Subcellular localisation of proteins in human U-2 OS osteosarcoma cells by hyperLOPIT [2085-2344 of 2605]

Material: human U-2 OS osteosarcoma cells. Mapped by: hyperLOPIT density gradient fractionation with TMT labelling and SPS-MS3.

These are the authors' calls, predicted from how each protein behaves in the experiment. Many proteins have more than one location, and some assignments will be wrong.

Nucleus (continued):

| gene name | protein id | description | note |
| --- | --- | --- | --- |
| SYMPK | Q92797 | Symplekin |  |
| TAF10 | Q12962 | Transcription initiation factor TFIID subunit 10 |  |
| TAF15 | Q92804 | TATA-binding protein-associated factor 2N |  |
| TAF4 | O00268 | Transcription initiation factor TFIID subunit 4 |  |
| TAF5 | Q15542 | Transcription initiation factor TFIID subunit 5 |  |
| TAF6 | P49848 | Transcription initiation factor TFIID subunit 6 |  |
| TAF8 | Q7Z7C8 | Transcription initiation factor TFIID subunit 8 |  |
| TARDBP | Q13148 | TAR DNA-binding protein 43 |  |
| TASOR2 | Q5VWN6 | Protein TASOR 2 |  |
| TBL1XR1 | Q9BZK7 | F-box-like/WD repeat-containing protein TBL1XR1 |  |
| TBL3 | Q12788 | Transducin beta-like protein 3 |  |
| TCEA1 | P23193 | Transcription elongation factor A protein 1 |  |
| TCERG1 | O14776 | Transcription elongation regulator 1 |  |
| TCF20 | Q9UGU0 | Transcription factor 20 |  |
| TCOF1 | Q13428 | Treacle protein |  |
| TDP1 | Q9NUW8 | Tyrosyl-DNA phosphodiesterase 1 |  |
| TENT4B | Q8NDF8 | Terminal nucleotidyltransferase 4B |  |
| TERF2IP | Q9NYB0 | Telomeric repeat-binding factor 2-interacting protein 1 |  |
| TEX10 | Q9NXF1 | Testis-expressed protein 10 |  |
| TFIP11 | Q9UBB9 | Tuftelin-interacting protein 11 |  |
| TGIF2LX | Q8IUE1 | Homeobox protein TGIF2LX |  |
| THOC1 | Q96FV9 | THO complex subunit 1 |  |
| THOC2 | Q8NI27 | THO complex subunit 2 |  |
| THOC6 | Q86W42 | THO complex subunit 6 |  |
| THOC7 | Q6I9Y2 | THO complex subunit 7 |  |
| THRAP3 | Q9Y2W1 | Thyroid hormone receptor-associated protein 3 |  |
| TLE3 | Q04726 | Transducin-like enhancer protein 3 |  |
| TLK1 | Q9UKI8 | Serine/threonine-protein kinase tousled-like 1 |  |
| TLK2 | Q86UE8 | Serine/threonine-protein kinase tousled-like 2 |  |
| TNRC6B | Q9UPQ9 | Trinucleotide repeat-containing gene 6B protein | annotated in UniProt as cytoplasm and p-body |
| TOE1 | Q96GM8 | Target of EGR1 protein 1 |  |
| TOX4 | O94842 | TOX high mobility group box family member 4 |  |
| TP53BP1 | Q12888 | TP53-binding protein 1 |  |
| TPR | P12270 | Nucleoprotein TPR |  |
| TRA2A | Q13595 | Transformer-2 protein homolog alpha |  |
| TRA2B | P62995 | Transformer-2 protein homolog beta |  |
| TRIM27 | P14373 | Zinc finger protein RFP |  |
| TRIM28 | Q13263 | Transcription intermediary factor 1-beta |  |
| TRIM33 | Q9UPN9 | E3 ubiquitin-protein ligase TRIM33 |  |
| TRIM38 | O00635 | E3 ubiquitin-protein ligase TRIM38 | annotated in UniProt as cytoplasm |
| TRIP4 | Q15650 | Activating signal cointegrator 1 |  |
| TRIR | Q9BQ61 | Telomerase RNA component interacting RNase |  |
| TRMT1L | Q7Z2T5 | tRNA (guanine(27)-N(2))-dimethyltransferase |  |
| TRPS1 | Q9UHF7 | Zinc finger transcription factor Trps1 |  |
| TSPYL5 | Q86VY4 | Testis-specific Y-encoded-like protein 5 |  |
| TSR1 | Q2NL82 | Pre-rRNA-processing protein TSR1 homolog |  |
| U2AF1 | Q01081 | Splicing factor U2AF 35 kDa subunit |  |
| U2AF2 | P26368 | Splicing factor U2AF 65 kDa subunit |  |
| UBE2I | P63279 | SUMO-conjugating enzyme UBC9 |  |
| UBL5 | Q9BZL1 | Ubiquitin-like protein 5 |  |
| UCHL5 | Q9Y5K5 | Ubiquitin carboxyl-terminal hydrolase isozyme L5 |  |
| UHRF1 | Q96T88 | E3 ubiquitin-protein ligase UHRF1 |  |
| UIMC1 | Q96RL1 | BRCA1-A complex subunit RAP80 |  |
| UPF1 | Q92900 | Regulator of nonsense transcripts 1 |  |
| UPF2 | Q9HAU5 | Regulator of nonsense transcripts 2 | annotated in UniProt as cytoplasm and perinuclear region |
| URB1 | O60287 | Nucleolar pre-ribosomal-associated protein 1 |  |
| URB2 | Q14146 | Unhealthy ribosome biogenesis protein 2 homolog |  |
| USP16 | Q9Y5T5 | Ubiquitin carboxyl-terminal hydrolase 16 |  |
| USP36 | Q9P275 | Ubiquitin carboxyl-terminal hydrolase 36 |  |
| USP39 | Q53GS9 | Ubiquitin carboxyl-terminal hydrolase 39 |  |
| USP42 | Q9H9J4 | Ubiquitin carboxyl-terminal hydrolase 42 |  |
| USP48 | Q86UV5 | Ubiquitin carboxyl-terminal hydrolase 48 |  |
| UTP11 | Q9Y3A2 | Probable U3 small nucleolar RNA-associated protein 11 |  |
| UTP14A | Q9BVJ6 | U3 small nucleolar RNA-associated protein 14 homolog A |  |
| UTP15 | Q8TED0 | U3 small nucleolar RNA-associated protein 15 homolog |  |
| UTP18 | Q9Y5J1 | U3 small nucleolar RNA-associated protein 18 homolog |  |
| UTP20 | O75691 | Small subunit processome component 20 homolog |  |
| UTP23 | Q9BRU9 | rRNA-processing protein UTP23 homolog |  |
| UTP3 | Q9NQZ2 | Something about silencing protein 10 |  |
| UTP4 | Q969X6 | U3 small nucleolar RNA-associated protein 4 homolog |  |
| UTP6 | Q9NYH9 | U3 small nucleolar RNA-associated protein 6 homolog |  |
| VEZF1 | Q14119 | Vascular endothelial zinc finger 1 |  |
| VIM | P08670 | Vimentin |  |
| WAPL | Q7Z5K2 | Wings apart-like protein homolog |  |
| WBP11 | Q9Y2W2 | WW domain-binding protein 11 |  |
| WDR12 | Q9GZL7 | Ribosome biogenesis protein WDR12 |  |
| WDR18 | Q9BV38 | WD repeat-containing protein 18 |  |
| WDR3 | Q9UNX4 | WD repeat-containing protein 3 |  |
| WDR33 | Q9C0J8 | pre-mRNA 3' end processing protein WDR33 |  |
| WDR36 | Q8NI36 | WD repeat-containing protein 36 |  |
| WDR43 | Q15061 | WD repeat-containing protein 43 |  |
| WDR46 | O15213 | WD repeat-containing protein 46 |  |
| WDR5 | P61964 | WD repeat-containing protein 5 |  |
| WDR55 | Q9H6Y2 | WD repeat-containing protein 55 |  |
| WDR6 | Q9NNW5 | tRNA (34-2'-O)-methyltransferase regulator WDR6 | annotated in UniProt as cytoplasm |
| WDR74 | Q6RFH5 | WD repeat-containing protein 74 |  |
| WDR75 | Q8IWA0 | WD repeat-containing protein 75 |  |
| WDR82 | Q6UXN9 | WD repeat-containing protein 82 |  |
| WDR89 | Q96FK6 | WD repeat-containing protein 89 |  |
| WTAP | Q15007 | Pre-mRNA-splicing regulator WTAP |  |
| XAB2 | Q9HCS7 | Pre-mRNA-splicing factor SYF1 |  |
| XRCC5 | P13010 | X-ray repair cross-complementing protein 5 |  |
| XRCC6 | P12956 | X-ray repair cross-complementing protein 6 |  |
| XRN2 | Q9H0D6 | 5'-3' exoribonuclease 2 |  |
| YBX1 | P67809 | Y-box-binding protein 1 |  |
| YBX2 | Q9Y2T7 | Y-box-binding protein 2 |  |
| YBX3 | P16989 | Y-box-binding protein 3 |  |
| YLPM1 | P49750 | YLP motif-containing protein 1 |  |
| YTHDC1 | Q96MU7 | YTH domain-containing protein 1 |  |
| YTHDF1 | Q9BYJ9 | YTH domain-containing family protein 1 | annotated in UniProt as cytoplasm and p-body |
| YTHDF2 | Q9Y5A9 | YTH domain-containing family protein 2 |  |
| YTHDF3 | Q7Z739 | YTH domain-containing family protein 3 | annotated in UniProt as cytoplasm and cytosol |
| YY1 | P25490 | Transcriptional repressor protein YY1 |  |
| ZC3H13 | Q5T200 | Zinc finger CCCH domain-containing protein 13 |  |
| ZC3H14 | Q6PJT7 | Zinc finger CCCH domain-containing protein 14 |  |
| ZC3H18 | Q86VM9 | Zinc finger CCCH domain-containing protein 18 |  |
| ZC3H3 | Q8IXZ2 | Zinc finger CCCH domain-containing protein 3 |  |
| ZC3H4 | Q9UPT8 | Zinc finger CCCH domain-containing protein 4 |  |
| ZCCHC8 | Q6NZY4 | Zinc finger CCHC domain-containing protein 8 |  |
| ZCRB1 | Q8TBF4 | Zinc finger CCHC-type and RNA-binding motif-containing protein 1 |  |
| ZFC3H1 | O60293 | Zinc finger C3H1 domain-containing protein |  |
| ZFP91 | Q96JP5 | E3 ubiquitin-protein ligase ZFP91 |  |
| ZFR | Q96KR1 | Zinc finger RNA-binding protein |  |
| ZMAT2 | Q96NC0 | Zinc finger matrin-type protein 2 |  |
| ZMYM2 | Q9UBW7 | Zinc finger MYM-type protein 2 |  |
| ZMYM3 | Q14202 | Zinc finger MYM-type protein 3 |  |
| ZNF207 | O43670 | BUB3-interacting and GLEBS motif-containing protein ZNF207 |  |
| ZNF281 | Q9Y2X9 | Zinc finger protein 281 |  |
| ZNF316 | A6NFI3 | Zinc finger protein 316 |  |
| ZNF318 | Q5VUA4 | Zinc finger protein 318 |  |
| ZNF326 | Q5BKZ1 | DBIRD complex subunit ZNF326 |  |
| ZNF384 | Q8TF68 | Zinc finger protein 384 |  |
| ZNF532 | Q9HCE3 | Zinc finger protein 532 |  |
| ZNF592 | Q92610 | Zinc finger protein 592 |  |
| ZNF593 | O00488 | Zinc finger protein 593 |  |
| ZNF608 | Q9ULD9 | Zinc finger protein 608 |  |
| ZNF609 | O15014 | Zinc finger protein 609 |  |
| ZNF638 | Q14966 | Zinc finger protein 638 |  |
| ZNF830 | Q96NB3 | Zinc finger protein 830 |  |

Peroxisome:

| gene name | accession | name | note |
| --- | --- | --- | --- |
| ABCD1 | P33897 | ATP-binding cassette sub-family D member 1 |  |
| ABCD3 | P28288 | ATP-binding cassette sub-family D member 3 |  |
| ACAA1 | P09110 | 3-ketoacyl-CoA thiolase, peroxisomal |  |
| ACOT4 | Q8N9L9 | Peroxisomal succinyl-coenzyme A thioesterase |  |
| ACOT8 | O14734 | Acyl-coenzyme A thioesterase 8 |  |
| ACOX3 | O15254 | Peroxisomal acyl-coenzyme A oxidase 3 |  |
| AGPS | O00116 | Alkyldihydroxyacetonephosphate synthase, peroxisomal |  |
| CAT | P04040 | Catalase |  |
| DECR2 | Q9NUI1 | Peroxisomal 2,4-dienoyl-CoA reductase [(3E)-enoyl-CoA-producing] |  |
| DHRS4 | Q9BTZ2 | Dehydrogenase/reductase SDR family member 4 |  |
| EHHADH | Q08426 | Peroxisomal bifunctional enzyme |  |
| FAR1 | Q8WVX9 | Fatty acyl-CoA reductase 1 |  |
| GNPAT | O15228 | Dihydroxyacetone phosphate acyltransferase |  |
| HACL1 | Q9UJ83 | 2-hydroxyacyl-CoA lyase 1 |  |
| HSD17B4 | P51659 | Peroxisomal multifunctional enzyme type 2 |  |
| LONP2 | Q86WA8 | Lon protease homolog 2, peroxisomal |  |
| PAFAH2 | Q99487 | Platelet-activating factor acetylhydrolase 2, cytoplasmic | annotated in UniProt as cytoplasm and membrane |
| PEX13 | Q92968 | Peroxisomal membrane protein PEX13 |  |
| PEX14 | O75381 | Peroxisomal membrane protein PEX14 |  |
| PEX16 | Q9Y5Y5 | Peroxisomal membrane protein PEX16 |  |
| PHYH | O14832 | Phytanoyl-CoA dioxygenase, peroxisomal |  |
| PXMP2 | Q9NR77 | Peroxisomal membrane protein 2 |  |
| SCP2 | P22307 | Sterol carrier protein 2 |  |

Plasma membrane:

| gene name | accession | protein | note |
| --- | --- | --- | --- |
| ABCB1 | P08183 | ATP-dependent translocase ABCB1 |  |
| ABCC1 | P33527 | Multidrug resistance-associated protein 1 |  |
| ABCC3 | O15438 | ATP-binding cassette sub-family C member 3 |  |
| ABCC4 | O15439 | ATP-binding cassette sub-family C member 4 |  |
| ABCC5 | O15440 | ATP-binding cassette sub-family C member 5 |  |
| ADAM15 | Q13444 | Disintegrin and metalloproteinase domain-containing protein 15 |  |
| ADAM17 | P78536 | Disintegrin and metalloproteinase domain-containing protein 17 |  |
| ADAM19 | Q9H013 | Disintegrin and metalloproteinase domain-containing protein 19 |  |
| ADAM9 | Q13443 | Disintegrin and metalloproteinase domain-containing protein 9 |  |
| ADCY3 | O60266 | Adenylate cyclase type 3 |  |
| ADCY6 | O43306 | Adenylate cyclase type 6 |  |
| ADCY7 | P51828 | Adenylate cyclase type 7 |  |
| ADGRB1 | O14514 | Adhesion G protein-coupled receptor B1 |  |
| ADGRE5 | P48960 | Adhesion G protein-coupled receptor E5 |  |
| ADGRL1 | O94910 | Adhesion G protein-coupled receptor L1 |  |
| ADGRL2 | O95490 | Adhesion G protein-coupled receptor L2 |  |
| ADGRL3 | Q9HAR2 | Adhesion G protein-coupled receptor L3 |  |
| AKAP5 | P24588 | A-kinase anchor protein 5 |  |
| ALCAM | Q13740 | CD166 antigen |  |
| AMIGO2 | Q86SJ2 | Amphoterin-induced protein 2 |  |
| ANKIB1 | Q9P2G1 | Ankyrin repeat and IBR domain-containing protein 1 |  |
| ANO6 | Q4KMQ2 | Anoctamin-6 |  |
| ANTXR1 | Q9H6X2 | Anthrax toxin receptor 1 |  |
| ANXA2 | P07355 | Annexin A2 |  |
| ARL15 | Q9NXU5 | ADP-ribosylation factor-like protein 15 |  |
| ARVCF | O00192 | Splicing regulator ARVCF |  |
| ATP11A | P98196 | Phospholipid-transporting ATPase IH |  |
| ATP1A1 | P05023 | Sodium/potassium-transporting ATPase subunit alpha-1 |  |
| ATP1B1 | P05026 | Sodium/potassium-transporting ATPase subunit beta-1 |  |
| ATP1B3 | P54709 | Sodium/potassium-transporting ATPase subunit beta-3 |  |
| ATP2B1 | P20020 | Plasma membrane calcium-transporting ATPase 1 |  |
| ATP2B4 | P23634 | Plasma membrane calcium-transporting ATPase 4 |  |
| ATP9A | O75110 | Probable phospholipid-transporting ATPase IIA |  |
| ATRN | O75882 | Attractin |  |
| AXL | P30530 | Tyrosine-protein kinase receptor UFO |  |
| B2M | P61769 | Beta-2-microglobulin |  |
| BAIAP2L1 | Q9UHR4 | BAR/IMD domain-containing adapter protein 2-like 1 | annotated in UniProt as cytoplasm and cytoskeleton |
| BCAM | P50895 | Basal cell adhesion molecule |  |
| BLTP1 | Q2LD37 | Bridge-like lipid transfer protein family member 1 |  |
| BMPR2 | Q13873 | Bone morphogenetic protein receptor type-2 |  |
| BTN2A1 | Q7KYR7 | Butyrophilin subfamily 2 member A1 |  |
| C1orf21 | Q9H246 | Uncharacterized protein C1orf21 |  |
| CACHD1 | Q5VU97 | VWFA and cache domain-containing protein 1 |  |
| CADM1 | Q9BY67 | Cell adhesion molecule 1 |  |
| CADM3 | Q8N126 | Cell adhesion molecule 3 |  |
| CADM4 | Q8NFZ8 | Cell adhesion molecule 4 |  |
| CAPN5 | O15484 | Calpain-5 |  |
| CBARP | Q8N350 | Voltage-dependent calcium channel beta subunit-associated regulatory protein |  |
| CCDC28A | Q8IWP9 | Coiled-coil domain-containing protein 28A |  |
| CCM2 | Q9BSQ5 | Cerebral cavernous malformations 2 protein | annotated in UniProt as cytoplasm |
| CCNY | Q8ND76 | Cyclin-Y |  |
| CCNYL1 | Q8N7R7 | Cyclin-Y-like protein 1 |  |
| CD109 | Q6YHK3 | CD109 antigen |  |
| CD151 | P48509 | CD151 antigen |  |
| CD40 | P25942 | Tumor necrosis factor receptor superfamily member 5 |  |
| CD44 | P16070 | CD44 antigen |  |
| CD55 | P08174 | Complement decay-accelerating factor |  |
| CD58 | P19256 | Lymphocyte function-associated antigen 3 |  |
| CD59 | P13987 | CD59 glycoprotein |  |
| CDC42SE2 | Q9NRR3 | CDC42 small effector protein 2 |  |
| CDCA3 | Q99618 | Cell division cycle-associated protein 3 | annotated in UniProt as cytoplasm and cytosol |
| CDH11 | P55287 | Cadherin-11 |  |
| CDH2 | P19022 | Cadherin-2 |  |
| CELSR2 | Q9HCU4 | Cadherin EGF LAG seven-pass G-type receptor 2 |  |
| CEMIP2 | Q9UHN6 | Cell surface hyaluronidase CEMIP2 |  |
| CHMP6 | Q96FZ7 | Charged multivesicular body protein 6 | annotated in UniProt as endomembrane system and endosome membrane |
| CIB1 | Q99828 | Calcium and integrin-binding protein 1 |  |
| CNNM3 | Q8NE01 | Metal transporter CNNM3 |  |
| CNNM4 | Q6P4Q7 | Metal transporter CNNM4 |  |
| CPM | P14384 | Carboxypeptidase M |  |
| CSNK1G3 | Q9Y6M4 | Casein kinase I isoform gamma-3 | annotated in UniProt as cytoplasm |
| CSPG4 | Q6UVK1 | Chondroitin sulfate proteoglycan 4 |  |
| CST3 | P01034 | Cystatin-C |  |
| CTNNA1 | P35221 | Catenin alpha-1 |  |
| CTNNB1 | P35222 | Catenin beta-1 |  |
| CTNND1 | O60716 | Catenin delta-1 |  |
| CXADR | P78310 | Coxsackievirus and adenovirus receptor |  |
| CYBRD1 | Q53TN4 | Plasma membrane ascorbate-dependent reductase CYBRD1 |  |
| DAAM1 | Q9Y4D1 | Disheveled-associated activator of morphogenesis 1 | annotated in UniProt as cytoplasm and cytoskeleton |
| DCBLD2 | Q96PD2 | Discoidin, CUB and LCCL domain-containing protein 2 |  |
| DCUN1D3 | Q8IWE4 | DCN1-like protein 3 |  |
| DSG2 | Q14126 | Desmoglein-2 |  |
| DYSF | O75923 | Dysferlin |  |
| EFR3A | Q14156 | Protein EFR3 homolog A |  |
| EGFR | P00533 | Epidermal growth factor receptor |  |
| EHD1 | Q9H4M9 | EH domain-containing protein 1 |  |
| EHD3 | Q9NZN3 | EH domain-containing protein 3 |  |
| ELFN1 | P0C7U0 | Protein ELFN1 |  |
| ELFN2 | Q5R3F8 | Protein phosphatase 1 regulatory subunit 29 |  |
| ENPP1 | P22413 | Ectonucleotide pyrophosphatase/phosphodiesterase family member 1 |  |
| EPB41L1 | Q9H4G0 | Band 4.1-like protein 1 | annotated in UniProt as cytoplasm and cytoskeleton |
| EPB41L2 | O43491 | Band 4.1-like protein 2 |  |
| EPB41L3 | Q9Y2J2 | Band 4.1-like protein 3 |  |
| EPB41L5 | Q9HCM4 | Band 4.1-like protein 5 |  |
| EPHA2 | P29317 | Ephrin type-A receptor 2 |  |
| EPHB2 | P29323 | Ephrin type-B receptor 2 |  |
| EPHB3 | P54753 | Ephrin type-B receptor 3 |  |
| EPHB4 | P54760 | Ephrin type-B receptor 4 |  |
| ERBB2 | P04626 | Receptor tyrosine-protein kinase erbB-2 |  |
| ERBIN | Q96RT1 | Erbin |  |
| FAM171A1 | Q5VUB5 | Protein FAM171A1 |  |
| FAM234A | Q9H0X4 | Protein FAM234A |  |
| FARP1 | Q9Y4F1 | FERM, ARHGEF and pleckstrin domain-containing protein 1 |  |
| FAS | P25445 | Tumor necrosis factor receptor superfamily member 6 |  |
| FAT1 | Q14517 | Protocadherin Fat 1 |  |
| FRMD8 | Q9BZ67 | FERM domain-containing protein 8 |  |
| FZD2 | Q14332 | Frizzled-2 |  |
| GBA2 | Q9HCG7 | Non-lysosomal glucosylceramidase | annotated in UniProt as endoplasmic reticulum and Golgi |